Title: SOUL heme-binding family protein (ZEAMMB73_Zm00001d012378), Zea mays

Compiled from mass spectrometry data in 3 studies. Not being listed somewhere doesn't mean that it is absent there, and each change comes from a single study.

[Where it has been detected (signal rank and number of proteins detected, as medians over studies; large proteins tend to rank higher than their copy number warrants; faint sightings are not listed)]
* leaf; #690 of 1700 (1 study)
* leaf (Zea mays with Bipolaris maydis); #440 of 680 (1 study)
* root; #590 of 960 (1 study)